Arabidopsis thaliana BT1 Adenine nucleotide transporter BT1, chloroplastic/mitochondrial

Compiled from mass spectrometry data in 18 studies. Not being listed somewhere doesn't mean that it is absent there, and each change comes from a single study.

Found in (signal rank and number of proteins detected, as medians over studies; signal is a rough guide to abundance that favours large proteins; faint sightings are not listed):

- cultured cells  #1800 of 5100 (2 studies, 1500 to 2100)
- seedling  #2200 of 4800 (6 studies, 1600 to 3400)
- root  #2700 of 6600 (5 studies, 1700 to 3100)
- shoot  #2800 of 5300 (2 studies, 2800 to 2900)
- seed  #3600 of 7800 (1 study)
- mature pollen  #2500 of 3700 (1 study)
- whole plant  #3600 of 6500 (3 studies, 2400 to 4300)

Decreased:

- Cvi-0 vs Col-0, imbibed seeds, polysomal fraction, in seeds of Arabidopsis thaliana accession Cvi-0 vs seeds of Arabidopsis thaliana accession Col-0: 2.5-fold (n=3)
- 150 mM NaCl for 2 days vs untreated, in Col-0, in seedlings of Arabidopsis thaliana Col-0: 1.9-fold (n=3)